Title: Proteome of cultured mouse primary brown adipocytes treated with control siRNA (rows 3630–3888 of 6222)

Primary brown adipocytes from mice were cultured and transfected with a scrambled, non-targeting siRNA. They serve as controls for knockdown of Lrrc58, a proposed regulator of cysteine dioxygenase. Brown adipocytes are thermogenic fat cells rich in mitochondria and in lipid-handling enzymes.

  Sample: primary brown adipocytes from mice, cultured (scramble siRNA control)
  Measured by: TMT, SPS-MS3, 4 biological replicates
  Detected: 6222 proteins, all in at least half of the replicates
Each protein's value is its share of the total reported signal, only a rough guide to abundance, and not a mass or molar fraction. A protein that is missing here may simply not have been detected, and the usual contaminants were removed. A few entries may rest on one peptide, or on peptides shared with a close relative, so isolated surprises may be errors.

Rank,Gene name,Protein,Amount (ppm)
3630,Rab11a,Ras-related protein Rab-11A,57
3631,Cyp4f16,Cytochrome P450 CYP4F16,57
3632,Babam2,BRISC and BRCA1-A complex member 2,57
3633,Ikbkb,Inhibitor of nuclear factor kappa-B kinase subunit beta,57
3634,Rbm5,RNA-binding protein 5,56
3635,Gnai3,Guanine nucleotide-binding protein G(i) subunit alpha-3,56
3636,Abi1,Abl interactor 1,56
3637,Capn7,Calpain-7,56
3638,Foxk1,Forkhead box protein K1,56
3639,Mrps12,Small ribosomal subunit protein uS12m,56
3640,Hm13,Signal peptide peptidase,56
3641,Dbi,Acyl-CoA-binding protein,56
3642,Dnajb2,DnaJ homolog subfamily B member 2,56
3643,Upp1,Uridine phosphorylase 1,56
3644,Pdxk,Pyridoxal kinase,56
3645,Rbms3,"RNA-binding motif, single-stranded-interacting protein 3",56
3646,Klhdc4,Kelch domain-containing protein 4,56
3647,Phyhd1,Phytanoyl-CoA dioxygenase domain-containing protein 1,56
3648,Ubl5,Ubiquitin-like protein 5,56
3649,Dhx38,DEAH (Asp-Glu-Ala-His) box polypeptide 38,56
3650,Snx27,Sorting nexin-27,56
3651,Plcb4,"1-phosphatidylinositol 4,5-bisphosphate phosphodiesterase",56
3652,Fbxw11,F-box/WD repeat-containing protein 11,56
3653,Mtrf1l,"Peptide chain release factor 1-like, mitochondrial",56
3654,Cds2,Phosphatidate cytidylyltransferase 2,56
3655,Ssu72,RNA polymerase II subunit A C-terminal domain phosphatase SSU72,56
3656,Nup58,Nucleoporin p58/p45,55
3657,Thoc6,THO complex subunit 6 homolog,55
3658,Dcps,m7GpppX diphosphatase,55
3659,Sun1,SUN domain-containing protein 1,55
3660,Stx7,Syntaxin-7,55
3661,Prkab2,5'-AMP-activated protein kinase subunit beta-2,55
3662,Dnttip1,Deoxynucleotidyltransferase terminal-interacting protein 1,55
3663,Ythdf1,YTH domain-containing family protein 1,55
3664,Ltv1,Protein LTV1 homolog,55
3665,Stard5,StAR-related lipid transfer protein 5,55
3666,Nbn,Nibrin,55
3667,Adipor2,Adiponectin receptor protein 2,55
3668,G0s2,G0/G1 switch protein 2,55
3669,Acot8,Acyl-coenzyme A thioesterase 8,55
3670,L2hgdh,"L-2-hydroxyglutarate dehydrogenase, mitochondrial",55
3671,Cbx4,E3 SUMO-protein ligase CBX4,55
3672,Ptms,Parathymosin,55
3673,Yif1b,Protein YIF1B,55
3674,Drg1,Developmentally-regulated GTP-binding protein 1,55
3675,Llgl1,Lethal(2) giant larvae protein homolog 1,55
3676,Cstf1,Cleavage stimulation factor subunit 1,55
3677,Alkbh3,Alpha-ketoglutarate-dependent dioxygenase alkB homolog 3,55
3678,Rab8a,Ras-related protein Rab-8A,55
3679,Tomm34,Mitochondrial import receptor subunit TOM34,55
3680,Pde5a,"cGMP-specific 3',5'-cyclic phosphodiesterase",55
3681,Rogdi,Protein rogdi homolog,55
3682,Cgnl1,Cingulin-like protein 1,55
3683,Cog8,Conserved oligomeric Golgi complex subunit 8,55
3684,Gusb,Beta-glucuronidase,55
3685,Slirp,"SRA stem-loop-interacting RNA-binding protein, mitochondrial",55
3686,Tmem59,Transmembrane protein 59,55
3687,Sdhaf1,"Succinate dehydrogenase assembly factor 1, mitochondrial",55
3688,Mcrip2,MAPK regulated corepressor interacting protein 2,55
3689,Rps6ka1,Ribosomal protein S6 kinase alpha-1,55
3690,Acta1,"Actin, alpha skeletal muscle",55
3691,Mettl9,Protein-L-histidine N-pros-methyltransferase,55
3692,Itfg1,T-cell immunomodulatory protein,55
3693,Smcr8,Guanine nucleotide exchange protein SMCR8,55
3694,Fbxo22,F-box only protein 22,54
3695,Dmxl2,DmX-like protein 2,54
3696,Srsf10,Serine/arginine-rich splicing factor 10,54
3697,Rpl38,Large ribosomal subunit protein eL38,54
3698,Cox7c,"Cytochrome c oxidase subunit 7C, mitochondrial",54
3699,Slc25a17,Peroxisomal membrane protein PMP34,54
3700,Exosc8,Exosome complex component RRP43,54
3701,Cpq,Carboxypeptidase Q,54
3702,Sdhaf2,"Succinate dehydrogenase assembly factor 2, mitochondrial",54
3703,Cwc22,Pre-mRNA-splicing factor CWC22 homolog,54
3704,Abcd1,ATP-binding cassette sub-family D member 1,54
3705,Sec61g,Protein transport protein Sec61 subunit gamma,54
3706,Usp3,Ubiquitin carboxyl-terminal hydrolase 3,54
3707,Mrpl21,Large ribosomal subunit protein bL21m,54
3708,Slc25a16,Solute carrier family 25 member 16,54
3709,Dut,Deoxyuridine 5'-triphosphate nucleotidohydrolase,54
3710,Edf1,Endothelial differentiation-related factor 1,54
3711,Tlcd1,TLC domain-containing protein 1,54
3712,Gtf2f1,General transcription factor IIF subunit 1,54
3713,Rsad1,"Radical S-adenosyl methionine domain-containing protein 1, mitochondrial",54
3714,R3hcc1,R3H and coiled-coil domain-containing protein 1,54
3715,Brd3,Bromodomain-containing protein 3,54
3716,Atp6v0a2,V-type proton ATPase 116 kDa subunit a 2,54
3717,Map3k20,Mitogen-activated protein kinase kinase kinase 20,54
3718,Edem1,ER degradation-enhancing alpha-mannosidase-like protein 1,54
3719,Utp11,Probable U3 small nucleolar RNA-associated protein 11,53
3720,B3glct,"Beta-1,3-glucosyltransferase",53
3721,Tma16,Translation machinery-associated protein 16,53
3722,Samd9l,Sterile alpha motif domain-containing protein 9-like,53
3723,Egln1,Egl nine homolog 1,53
3724,Dmd,Dystrophin,53
3725,Trarg1,Trafficking regulator of GLUT4 1,53
3726,Ddx41,Probable ATP-dependent RNA helicase DDX41,53
3727,Ddx39a,ATP-dependent RNA helicase DDX39A,53
3728,Prkca,Protein kinase C,53
3729,Mtmr1,Phosphatidylinositol-3-phosphate phosphatase MTMR1,53
3730,Rab5if,GEL complex subunit OPTI,53
3731,Zbtb7b,Zinc finger and BTB domain-containing protein 7B,53
3732,Ddx50,ATP-dependent RNA helicase DDX50,53
3733,Ppp2r5b,Serine/threonine-protein phosphatase 2A 56 kDa regulatory subunit beta isoform,53
3734,Atpaf1,ATP synthase mitochondrial F1 complex assembly factor 1,53
3735,Cbl,E3 ubiquitin-protein ligase CBL,53
3736,Rtf2,Replication termination factor 2,53
3737,Thy1,Thy-1 membrane glycoprotein,53
3738,Tsc22d3,TSC22 domain family protein 3,53
3739,Ppil2,RING-type E3 ubiquitin-protein ligase PPIL2,53
3740,Kif13a,Kinesin-like protein KIF13A,53
3741,Aamdc,Mth938 domain-containing protein,53
3742,Kiaa0319l,Dyslexia-associated protein KIAA0319-like protein,53
3743,Mms19,MMS19 nucleotide excision repair protein homolog,53
3744,Snap47,Synaptosomal-associated protein 47,53
3745,Arid2,AT-rich interactive domain-containing protein 2,53
3746,Dtd1,D-aminoacyl-tRNA deacylase 1,53
3747,Ccdc167,Coiled-coil domain-containing protein 167,53
3748,Rbm47,RNA-binding protein 47,53
3749,Ero1b,ERO1-like protein beta,53
3750,Tspo,Translocator protein,53
3751,Sin3a,Paired amphipathic helix protein Sin3a,53
3752,Rfc4,Replication factor C subunit 4,53
3753,Polr1d,DNA-directed RNA polymerases I and III subunit RPAC2,53
3754,Dhrs7,Dehydrogenase/reductase SDR family member 7,53
3755,Plrg1,Pleiotropic regulator 1,53
3756,Ddx3y,ATP-dependent RNA helicase DDX3Y,53
3757,Hs1bp3,HCLS1-binding protein 3,53
3758,Znrf2,E3 ubiquitin-protein ligase ZNRF2,52
3759,Rpa2,Replication protein A 32 kDa subunit,52
3760,Arhgap12,Rho GTPase-activating protein 12,52
3761,Rnf40,E3 ubiquitin-protein ligase BRE1B,52
3762,Atp5f1d,"ATP synthase F(1) complex subunit delta, mitochondrial",52
3763,Saal1,Protein SAAL1,52
3764,Tmem120b,Transmembrane protein 120B,52
3765,Idnk,Probable gluconokinase,52
3766,Rap2a,Ras-related protein Rap-2a,52
3767,Magt1,Dolichyl-diphosphooligosaccharide--protein glycosyltransferase subunit MAGT1,52
3768,Ammecr1l,AMMECR1-like protein,52
3769,Scyl3,Protein-associating with the carboxyl-terminal domain of ezrin,52
3770,Ccdc134,Coiled-coil domain-containing protein 134,52
3771,Hmgn3,High mobility group nucleosome-binding domain-containing protein 3,52
3772,Hps6,BLOC-2 complex member HPS6,52
3773,Yipf3,Protein YIPF3,52
3774,Naglu,Alpha-N-acetylglucosaminidase,52
3775,Actb,"Actin, cytoplasmic 1",52
3776,Rcn3,Reticulocalbin-3,52
3777,Surf4,Surfeit locus protein 4,52
3778,Sntb2,Beta-2-syntrophin,52
3779,Galns,N-acetylgalactosamine-6-sulfatase,52
3780,Tfb2m,"Dimethyladenosine transferase 2, mitochondrial",52
3781,Sqle,Squalene monooxygenase,52
3782,Dhtkd1,2-oxoadipate dehydrogenase complex component E1,52
3783,Gopc,Golgi-associated PDZ and coiled-coil motif-containing protein,52
3784,Mapkapk2,MAP kinase-activated protein kinase 2,52
3785,Setdb1,Histone-lysine N-methyltransferase SETDB1,52
3786,Atf7ip,Activating transcription factor 7-interacting protein 1,52
3787,Naprt,Nicotinate phosphoribosyltransferase,52
3788,Strbp,Spermatid perinuclear RNA-binding protein,52
3789,Atrx,Transcriptional regulator ATRX,52
3790,Smarcd1,SWI/SNF-related matrix-associated actin-dependent regulator of chromatin subfamily D member 1,52
3791,Chchd10,Coiled-coil-helix-coiled-coil-helix domain-containing 10,52
3792,Mapk14,Mitogen-activated protein kinase 14,51
3793,Chmp3,Charged multivesicular body protein 3,51
3794,Naaa,N-acylethanolamine-hydrolyzing acid amidase,51
3795,Man1a1,"Mannosyl-oligosaccharide 1,2-alpha-mannosidase IA",51
3796,Etfrf1,Electron transfer flavoprotein regulatory factor 1,51
3797,Wdr59,GATOR2 complex protein WDR59,51
3798,Hoga1,"4-hydroxy-2-oxoglutarate aldolase, mitochondrial",51
3799,Zfp36l2,mRNA decay activator protein ZFP36L2,51
3800,S100a11,Protein S100-A11,51
3801,Rictor,Rapamycin-insensitive companion of mTOR,51
3802,Vti1b,Vesicle transport through interaction with t-SNAREs 1B homolog,51
3803,Syvn1,E3 ubiquitin-protein ligase synoviolin,51
3804,Arhgef37,Rho guanine nucleotide exchange factor 37,51
3805,Ccnl2,Cyclin-L2,51
3806,Plxnb2,Plexin-B2,51
3807,Jmjd7,Bifunctional peptidase and (3S)-lysyl hydroxylase Jmjd7,51
3808,Mcm6,DNA replication licensing factor MCM6,51
3809,Cdk9,Cyclin-dependent kinase 9,51
3810,Anks1a,Ankyrin repeat and SAM domain-containing protein 1A,51
3811,Kpna4,Importin subunit alpha-3,51
3812,Vps25,Vacuolar protein-sorting-associated protein 25,51
3813,Fen1,Flap endonuclease 1,51
3814,Morc3,MORC family CW-type zinc finger protein 3,51
3815,Mrpl35,Large ribosomal subunit protein bL35m,51
3816,Pank1,Pantothenate kinase 1,51
3817,Ssr1,Translocon-associated protein subunit alpha,51
3818,Cand2,Cullin-associated NEDD8-dissociated protein 2,51
3819,Rfk,Riboflavin kinase,51
3820,Trnau1ap,tRNA selenocysteine 1-associated protein 1,51
3821,Peak1,Inactive tyrosine-protein kinase PEAK1,51
3822,Wdr44,WD repeat-containing protein 44,51
3823,Toe1,Target of EGR1 protein 1,51
3824,Acyp1,Acylphosphatase-1,51
3825,Nthl1,Endonuclease III-like protein 1,51
3826,Zfyve26,Zinc finger FYVE domain-containing protein 26,51
3827,Nudt8,Mitochondrial coenzyme A diphosphatase NUDT8,51
3828,Tmed3,Transmembrane emp24 domain-containing protein 3,51
3829,Traf2,TNF receptor-associated factor 2,51
3830,Gpaa1,GPI-anchor transamidase component GPAA1,50
3831,Smad2,Mothers against decapentaplegic homolog 2,50
3832,Riok1,Serine/threonine-protein kinase RIO1,50
3833,Ripk3,Receptor-interacting serine/threonine-protein kinase 3,50
3834,Synj1,Synaptojanin-1,50
3835,Telo2,Telomere length regulation protein TEL2 homolog,50
3836,Timm8b,Mitochondrial import inner membrane translocase subunit Tim8 B,50
3837,Fam13a,Protein FAM13A,50
3838,Heatr5a,HEAT repeat-containing protein 5A,50
3839,Tdrd7,Tudor domain-containing protein 7,50
3840,Rlig1,RNA ligase 1,50
3841,Acot4,Peroxisomal succinyl-coenzyme A thioesterase,50
3842,Agpat1,1-acyl-sn-glycerol-3-phosphate acyltransferase alpha,50
3843,Akt1s1,Proline-rich AKT1 substrate 1,50
3844,Isoc2b,Isochorismatase domain-containing protein 2B,50
3845,Abitram,Protein Abitram,50
3846,Bsdc1,BSD domain-containing protein 1,50
3847,Cebpz,CCAAT/enhancer-binding protein zeta,50
3848,Shoc2,Leucine-rich repeat protein SHOC-2,50
3849,Syne3,Nesprin-3,50
3850,Atp5o,"ATP synthase, H+-transporting, mitochondrial F1 complex, O subunit",50
3851,Txndc15,Thioredoxin domain-containing protein 15,50
3852,Klhl22,Kelch-like protein 22,50
3853,Casp9,Caspase-9,50
3854,Fmc1,Protein FMC1 homolog,50
3855,Bet1,BET1 homolog,50
3856,Abcd4,Lysosomal cobalamin transporter ABCD4,50
3857,Ppp3r1,Calcineurin subunit B type 1,50
3858,Cdk4,Cyclin-dependent kinase 4,50
3859,Nop16,Nucleolar protein 16,49
3860,Myd88,Myeloid differentiation primary response protein MyD88,49
3861,Ints15,Integrator complex subunit 15,49
3862,D3Ertd751e,UPF0462 protein C4orf33 homolog,49
3863,Hemk1,MTRF1L release factor glutamine methyltransferase,49
3864,Sumo1,Small ubiquitin-related modifier 1,49
3865,Gdpgp1,GDP-D-glucose phosphorylase 1,49
3866,Kdm3b,Lysine-specific demethylase 3B,49
3867,Keap1,Kelch-like ECH-associated protein 1,49
3868,Glrx,Glutaredoxin-1,49
3869,Pop1,"Processing of 1, ribonuclease P/MRP family, (S. cerevisiae)",49
3870,Alg13,UDP-N-acetylglucosamine transferase subunit ALG13,49
3871,Nudt16l1,Tudor-interacting repair regulator protein,49
3872,Lamtor1,Ragulator complex protein LAMTOR1,49
3873,Leng1,Leukocyte receptor cluster member 1 homolog,49
3874,Fam98b,Protein FAM98B,49
3875,Npr2,Atrial natriuretic peptide receptor 2,49
3876,Zmynd8,"Zinc finger, MYND-type-containing 8",49
3877,Ndel1,Nuclear distribution protein nudE-like 1,49
3878,Mrpl57,Large ribosomal subunit protein mL63,49
3879,Phip,PH-interacting protein,49
3880,Gdap2,Ganglioside-induced differentiation-associated protein 2,49
3881,Rilp,Rab-interacting lysosomal protein,49
3882,Wdr46,WD repeat-containing protein 46,49
3883,Micall2,MICAL-like protein 2,49
3884,Trak1,Trafficking kinesin-binding protein 1,49
3885,Hacd2,Very-long-chain (3R)-3-hydroxyacyl-CoA dehydratase 2,49
3886,Vps8,Vacuolar protein sorting-associated protein 8 homolog,49
3887,Dalrd3,DALR anticodon-binding domain-containing protein 3,49
3888,Asap2,"Arf-GAP with SH3 domain, ANK repeat and PH domain-containing protein 2",49